**Endophilin-A3 (Sh3gl3), Rattus norvegicus**

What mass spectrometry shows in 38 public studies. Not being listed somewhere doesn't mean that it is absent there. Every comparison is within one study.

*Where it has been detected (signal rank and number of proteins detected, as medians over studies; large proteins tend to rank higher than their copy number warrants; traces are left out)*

* spermatids: no. 160 of 4200 (1 study)
* spermatocytes: no. 190 of 4300 (1 study)
* testis: no. 640 of 3000 (4 studies, 560 to 1200)
* visual cortex: no. 520 of 1900 (1 study)
* neurointermediate lobe of pituitary: no. 1200 of 7400 (2 studies, 1100 to 1400)
* nucleus accumbens: no. 1100 of 5900 (2 studies, 730 to 1500)
* medial amygdala: no. 1100 of 4500 (1 study)
* hippocampus: no. 1300 of 4600 (8 studies, middle half 1200 to 1500)
* lateral septum: no. 1300 of 3800 (1 study)
* neocortex: no. 1300 of 3300 (1 study)
* cerebellar white matter: no. 1700 of 4900 (1 study)
* Sertoli cells: no. 1600 of 4400 (1 study)
* brain: no. 1600 of 3100 (6 studies, 1100 to 2000)
* frontal cortex: no. 2200 of 5800 (2 studies, 1900 to 2400)
* cultured neuronal cells: no. 2300 of 6300 (1 study)
* cerebellum molecular layer: no. 2100 of 5100 (1 study)
* medial prefrontal cortex: no. 2000 of 4500 (1 study)
* PC12 cells: no. 1700 of 2900 (2 studies, 1200 to 2300)
* cerebral cortex: no. 2100 of 3900 (1 study)
* oligodendrocyte precursor cells: no. 2000 of 3400 (1 study)
* spinal cord: no. 2700 of 5500 (4 studies, 1700 to 4000)
* INS-1E cells: no. 6800 of 10000 (1 study)

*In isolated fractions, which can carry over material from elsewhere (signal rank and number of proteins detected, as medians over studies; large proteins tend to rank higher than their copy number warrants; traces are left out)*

* hippocampus, synaptoneurosomes: no. 760 of 3800 (1 study)
* hippocampus, synaptosomes: no. 590 of 2100 (1 study)

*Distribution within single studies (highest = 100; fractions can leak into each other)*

* testis 100, brain 25
* testis 100

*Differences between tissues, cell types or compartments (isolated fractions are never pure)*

* testis vs kidney, in Rattus norvegicus: quantified only in testis (n=4)